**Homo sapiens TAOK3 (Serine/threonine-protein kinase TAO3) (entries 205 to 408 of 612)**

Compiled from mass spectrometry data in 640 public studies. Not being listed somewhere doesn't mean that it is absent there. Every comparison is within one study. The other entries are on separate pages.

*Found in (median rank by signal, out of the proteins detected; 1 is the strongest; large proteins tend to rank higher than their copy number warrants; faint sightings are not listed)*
- bronchial epithelial cells | no. 2300 of 5500 (1 study)
- VL-17A cells | no. 2400 of 6100 (1 study)
- sperm | no. 2200 of 5000 (4 studies, 620 to 3100)
- bronchial epithelial cells (Homo sapiens with Severe acute respiratory syndrome-related coronavirus) | no. 2300 of 5400 (1 study)
- regulatory T cells | no. 1700 of 3100 (1 study)
- AC16 cells (Homo sapiens with Severe acute respiratory syndrome coronavirus 2) | no. 2100 of 4400 (1 study)
- breast tumor | no. 2200 of 4900 (3 studies, 2100 to 2700)
- WI-38 cells | no. 1600 of 2500 (1 study)
- OECM-1 cells | no. 2600 of 6700 (1 study)
- PEER cells | no. 1800 of 3400 (1 study)
- HPAF-II cells | no. 2200 of 4900 (1 study)
- monocyte-derived dendritic cells | no. 1500 of 2100 (1 study)
- OE33 cells | no. 2100 of 4600 (2 studies, 1800 to 2400)
- pancreatic stroma | no. 2300 of 5300 (1 study)
- trophectoderm stem cells | no. 1800 of 3000 (1 study)
- Jurkat cells | no. 2600 of 6500 (13 studies, middle half 2300 to 2900)
- Ramos cells | no. 2600 of 6600 (3 studies, 2100 to 3200)
- hCMEC/D3 cells | no. 2400 of 5500 (2 studies, 1500 to 3300)
- LS1034 cells | no. 2800 of 7900 (1 study)
- limbal epithelial stem cells | no. 2100 of 4100 (1 study)
- A549-hACE2 cells | no. 2600 of 6700 (1 study)
- MDA-MB-231 cells | no. 2400 of 5800 (20 studies, middle half 2100 to 3000)
- liver sinusoidal endothelial cells | no. 2700 of 6800 (1 study)
- SUM159PT cells | no. 2600 of 6400 (2 studies, 1400 to 3700)
- MFM223 and MDA-MB-231 cells | no. 2700 of 6900 (1 study)
- UM-UC-3 cells | no. 2300 of 5200 (1 study)
- colorectal tumor | no. 2900 of 8000 (2 studies, 2300 to 3600)
- CD8+ T cell clones | no. 1700 of 2800 (1 study)
- esophagus | no. 2500 of 5900 (2 studies, 1600 to 3400)
- MOLT-4 cells | no. 2400 of 5600 (2 studies, 2200 to 2700)
- fibroblasts (Homo sapiens with human cytomegalovirus) | no. 2700 of 6600 (1 study)
- DU145 cells | no. 2600 of 6200 (2 studies, 1900 to 3200)
- cerebral cortex | no. 2600 of 6100 (2 studies, 2200 to 2900)
- A549-hACE2 cells (Homo sapiens with Severe acute respiratory syndrome coronavirus 2) | no. 2700 of 6700 (1 study)
- NCI-H292 cells | no. 2600 of 6000 (1 study)
- aortic endothelial cells | no. 3100 of 8600 (1 study)
- perirhinal cortex | no. 2300 of 4900 (1 study)
- white matter | no. 2800 of 6900 (1 study)
- KCNR cells | no. 3100 of 8700 (1 study)
- tear fluid | no. 1900 of 3200 (2 studies, 1800 to 1900)
- HFFF-TERT fibroblasts (Homo sapiens with human cytomegalovirus) | no. 2500 of 5800 (1 study)
- adrenal gland | no. 2800 of 6900 (2 studies, 2000 to 3600)
- circulating osteoprogenitor cells | no. 1800 of 2900 (1 study)
- blood outgrowth endothelial cells | no. 3100 of 8300 (1 study)
- MKN45 cells | no. 1700 of 2400 (1 study)
- SKM-1 cells | no. 2600 of 6000 (1 study)
- induced regulatory T cells | no. 2000 of 3500 (1 study)
- 2-cell embryo | no. 2600 of 6100 (1 study)
- pancreatic tumor | no. 3100 of 8200 (2 studies, 2300 to 3900)
- PSN1 cells | no. 3200 of 8900 (1 study)
- pancreatic cancer cells | no. 2700 of 6300 (1 study)
- kidney | no. 2700 of 6400 (1 study)
- osteosarcoma cells | no. 2900 of 7100 (1 study)
- PANC-1 cells | no. 3000 of 7800 (3 studies, 2500 to 3800)
- MCF-7 cells | no. 2800 of 6700 (16 studies, middle half 2400 to 3200)
- skin | no. 2400 of 5000 (4 studies, 1800 to 2900)
- Capan-2 cells | no. 2100 of 3700 (2 studies, 1700 to 2500)
- interventricular septum | no. 2500 of 5400 (1 study)
- KARPAS-45 cells | no. 2000 of 3400 (1 study)
- colon goblet cells | no. 2800 of 6800 (1 study)
- 1BR3-hTERT cells | no. 3000 of 7400 (1 study)
- granulosa cells | no. 2600 of 5700 (1 study)
- colon mucosa | no. 2300 of 4600 (2 studies, 2200 to 2500)
- dermal microvascular endothelial cells | no. 2800 of 6700 (2 studies, 1900 to 3800)
- CD8+ T cells | no. 1800 of 2600 (1 study)
- EGI-1 cells | no. 2600 of 5800 (1 study)
- acute myeloid leukemia cells | no. 2300 of 4300 (1 study)
- keratinocytes | no. 2300 of 4200 (5 studies, 670 to 3000)
- lung microvascular endothelial cells | no. 2400 of 4600 (1 study)
- CD8+ CAR-T cells | no. 2800 of 6400 (1 study)
- HSB-2 cells | no. 2000 of 3300 (1 study)
- A-498 cells | no. 3000 of 7400 (1 study)
- COR-L24 cells | no. 3300 of 8500 (1 study)
- EBC-1 cells | no. 3000 of 7100 (1 study)
- meninges | no. 2000 of 3100 (1 study)
- MM.1S cells | no. 3000 of 7100 (2 studies, 1500 to 4500)
- KM12SM cells | no. 2900 of 6700 (1 study)
- GP2d cells | no. 2800 of 6200 (1 study)
- A549 cells (Homo sapiens with Severe acute respiratory syndrome coronavirus 2) | no. 2800 of 6000 (2 studies, 2200 to 3400)
- P12-ICHIKAWA cells | no. 2100 of 3300 (1 study)
- colorectal adenoma | no. 2600 of 5200 (2 studies)
- dental pulp stem cells | no. 2400 of 4400 (1 study)
- transplanted colon organoids | no. 3000 of 6700 (1 study)
- dermal fibroblasts | no. 2800 of 5700 (6 studies, 620 to 3300)
- GAMG cells | no. 3000 of 7000 (2 studies, 2900 to 3200)
- hippocampus | no. 2700 of 5300 (1 study)
- THP-1 cells (Homo sapiens with Mycobacterium marinum) | no. 2000 of 3100 (1 study)
- tumor pericytes | no. 2800 of 5600 (1 study)
- coronary artery smooth muscle cells | no. 2300 of 4000 (1 study)
- germinal vesicle oocytes | no. 2900 of 6000 (1 study)
- kidney tubulointerstitium | no. 3100 of 6800 (1 study)
- skull bone marrow | no. 2500 of 4300 (1 study)
- oral squamous cell carcinoma | no. 2500 of 4600 (1 study)
- occipital artery | no. 2400 of 4200 (1 study)
- fibroblasts | no. 3200 of 7300 (3 studies, 1100 to 3300)
- jejunal mucosa | no. 3000 of 6400 (1 study)
- CA1 region of hippocampus | no. 2800 of 5300 (1 study)
- SNU-423 cells | no. 3100 of 6600 (1 study)
- DKFZ-BT40 cells | no. 2900 of 5600 (1 study)
- HCC1937 cells | no. 2400 of 4100 (1 study)
- NCI-H1650 cells | no. 2200 of 3300 (1 study)
- enteroids | no. 3000 of 6300 (1 study)
- jejunal enterocytes | no. 3000 of 6200 (1 study)
- MAST109 cells | no. 3600 of 8700 (1 study)
- SK-N-BE(2) cells | no. 3100 of 6800 (2 studies, 3100 to 3200)
- 3D bone model | no. 2200 of 3300 (1 study)
- H460 cells | no. 3100 of 6500 (1 study)
- KMS-34 cells | no. 2600 of 4700 (1 study)
- cholangiocytes | no. 3400 of 7500 (1 study)
- valve interstitial cells | no. 3400 of 7600 (1 study)
- A549-ACE2 cells (Homo sapiens with Severe acute respiratory syndrome coronavirus 2) | no. 3100 of 6300 (1 study)
- cultured adipocytes | no. 3000 of 6000 (1 study)
- tumor | no. 3100 of 6200 (1 study)
- A549-ACE2 cells | no. 3100 of 6300 (1 study)
- mammary epithelial and breast cancer cell lines | no. 2600 of 4300 (1 study)
- ECRF24 cells | no. 2300 of 3300 (1 study)
- hematopoietic stem cells | no. 2300 of 3500 (1 study)
- colon organoids | no. 2900 of 5400 (2 studies, 1800 to 4000)
- HUVEC | no. 3200 of 6500 (5 studies, 2300 to 3800)
- BT-474 cells | no. 3100 of 6100 (3 studies, 940 to 3300)
- DKFZ-BT66 cells | no. 3000 of 5700 (1 study)
- KM12C cells | no. 3300 of 6800 (1 study)
- endothelial colony forming cells | no. 3600 of 8300 (1 study)
- breast | no. 3200 of 6600 (2 studies, 2800 to 3700)
- A549 cells | no. 3400 of 7300 (18 studies, middle half 2800 to 3800)
- hTERT RPE-1 cells | no. 3600 of 7800 (2 studies, 3500 to 3700)
- LNCaP AI cells | no. 3300 of 6700 (1 study)
- right atrium | no. 2900 of 5200 (1 study)
- BLM cells | no. 3600 of 7700 (1 study)
- ARPE-19 cells | no. 3700 of 8300 (1 study)
- HBEC3-KT cells | no. 2800 of 4600 (1 study)
- ovarian carcinoma | no. 2700 of 4400 (1 study)
- bone marrow stromal stem cells | no. 2500 of 3700 (1 study)
- Ishikawa cells | no. 3400 of 6800 (1 study)
- VCaP cells | no. 3400 of 7100 (1 study)
- A431 cells | no. 3700 of 8000 (2 studies, 3400 to 4000)
- Mast97 cells | no. 3800 of 8700 (1 study)
- endothelial cells | no. 2700 of 4300 (1 study)
- colon | no. 2800 of 4600 (4 studies, 2400 to 3200)
- Calu-3 cells (Homo sapiens with Severe acute respiratory syndrome coronavirus 2) | no. 3600 of 7400 (3 studies, 2700 to 3900)
- Caco-2 cells (Homo sapiens with Severe acute respiratory syndrome coronavirus 2) | no. 3000 of 5200 (3 studies, 2900 to 3600)
- HEL cells | no. 3100 of 5500 (1 study)
- H1299 cells | no. 3600 of 7500 (2 studies, 3400 to 3900)
- BT-20 cells | no. 3800 of 8100 (1 study)
- H441 cells | no. 3700 of 7700 (2 studies, 3500 to 3900)
- A375 cells | no. 3800 of 8000 (5 studies, 2300 to 4800)
- temporal lobe | no. 2600 of 3800 (1 study)
- cervical squamous cell carcinoma cells | no. 3400 of 6300 (1 study)
- CD4+ T cells | no. 3700 of 7700 (3 studies, 1900 to 4800)
- BT40 cells | no. 2900 of 4600 (1 study)
- SKOV3-IP1 cells | no. 3400 of 6300 (1 study)
- Caco-2 cells | no. 3500 of 6800 (3 studies, 2500 to 4700)
- glioblastoma | no. 3900 of 8300 (2 studies, 2900 to 4900)
- entorhinal cortex | no. 3000 of 4800 (1 study)
- hepatic stellate cells | no. 3400 of 6400 (1 study)
- intestinal epithelial cell monolayers | no. 3200 of 5500 (1 study)
- iPSC-derived neurons | no. 3700 of 7500 (2 studies, 2900 to 4500)
- colorectal cancer organoids | no. 3400 of 6300 (2 studies, 2800 to 4100)
- NCI-H929 cells | no. 4000 of 8500 (1 study)
- PC-3 cells | no. 3700 of 7200 (6 studies, 750 to 5700)
- pancreas | no. 3400 of 6300 (2 studies, 3000 to 3900)
- exocrine pancreas | no. 3300 of 5800 (2 studies)
- iPSC-derived cardiomyocytes | no. 4000 of 8600 (2 studies, 3900 to 4100)
- head and neck squamous cell carcinoma tumor | no. 4200 of 9200 (1 study)
- aortic smooth muscle cells | no. 3100 of 5300 (1 study)
- HepG2 cells | no. 3900 of 7800 (11 studies, middle half 3500 to 4600)
- N/TERT keratinocytes | no. 3000 of 4700 (1 study)
- SK-MEL-2 cells | no. 3600 of 6600 (1 study)
- skin organoid epidermis | no. 3700 of 7100 (1 study)
- BJ-5ta cells | no. 3500 of 6400 (1 study)
- OPM-2 cells | no. 4000 of 8100 (1 study)
- carotid atherosclerotic plaque | no. 2900 of 4400 (1 study)
- pancreatic islets | no. 3700 of 6900 (1 study)
- KGN cells | no. 3000 of 4600 (2 studies, 2500 to 3400)
- SCC13 cells | no. 2900 of 4400 (1 study)
- kidney tubules | no. 3100 of 5000 (1 study)
- liver | no. 3100 of 4900 (9 studies, middle half 2600 to 3300)
- HT-29 cells | no. 4300 of 9400 (2 studies, 3900 to 4700)
- N/TERT-1 keratinocytes | no. 3700 of 6900 (1 study)
- Huh7 cells | no. 3900 of 7500 (6 studies, 2400 to 4900)
- jejunal enteroids | no. 3700 of 6700 (1 study)
- temporal artery | no. 2900 of 4200 (1 study)
- 22Rv1 cells | no. 3500 of 6000 (3 studies, 3400 to 3900)
- LS174T cells | no. 3500 of 6000 (1 study)
- brain | no. 3600 of 6300 (1 study)
- Hep3B2.1-7 cells | no. 3700 of 6600 (1 study)
- brain microvascular endothelial cells | no. 3700 of 6500 (2 studies, 3200 to 4200)
- JJN-3 cells | no. 4200 of 8400 (1 study)
- liver metastasis | no. 3900 of 7000 (1 study)
- SCaBER cells | no. 3400 of 5400 (1 study)
- substantia nigra | no. 3400 of 5200 (1 study)
- pericytes | no. 3800 of 6500 (1 study)
- cultured cancer cells | no. 4300 of 8300 (1 study)
- Calu-3 cells | no. 4000 of 7400 (2 studies, 3900 to 4200)
- lung tumor | no. 3600 of 5900 (2 studies, 2500 to 4800)
- primary hepatocytes | no. 3500 of 5400 (2 studies, 3400 to 3600)
- hepatocytes | no. 3400 of 5200 (1 study)
- colon cancer cells | no. 3700 of 6100 (1 study)
- hESC-derived organoids | no. 4100 of 7200 (1 study)
- pericytes (Homo sapiens with Human immunodeficiency virus 1 with Severe acute respiratory syndrome coronavirus 2) | no. 3900 of 6500 (1 study)
- DLD-1 cells | no. 4600 of 8900 (3 studies, 3200 to 5500)
- MIA PaCa-2 cells | no. 4100 of 6900 (2 studies, 3500 to 4600)
- HEK293 Flp-In cells | no. 4500 of 8400 (1 study)
- HT-1080 cells | no. 4600 of 8500 (2 studies, 3700 to 5400)